Title: A0A0D9S9G5 Protein kinase domain-containing protein, Chlorocebus sabaeus

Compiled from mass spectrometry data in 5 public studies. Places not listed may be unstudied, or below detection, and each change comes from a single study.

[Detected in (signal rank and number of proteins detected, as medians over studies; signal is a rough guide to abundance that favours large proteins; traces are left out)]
COS-7 cells: rank 1000 of 7900 (1 study)
Vero E6 cells (Chlorocebus sabaeus with Severe acute respiratory syndrome coronavirus 2): rank 1500 of 4300 (4 studies, 590 to 3500)
Vero E6 cells: rank 2100 of 5100 (2 studies, 790 to 3400)